# Bordetella pertussis BP3048 – Uncharacterized protein

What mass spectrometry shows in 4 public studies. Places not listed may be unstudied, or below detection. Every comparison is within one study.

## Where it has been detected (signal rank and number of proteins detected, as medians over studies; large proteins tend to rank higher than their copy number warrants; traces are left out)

cultured cells — #880 of 1500 (3 studies, 500 to 970)

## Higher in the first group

Bordetella pertussis Tohama I cultured in Steiner-Scholte medium | iron-depleted vs iron-replete medium, wild type | quantified only in WT iron-depleted (n=4)

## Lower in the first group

Bordetella pertussis Tohama I cultured in Steiner-Scholte medium | hfq deletion vs wild type, both in iron-depleted medium | quantified only in WT iron-depleted (n=4)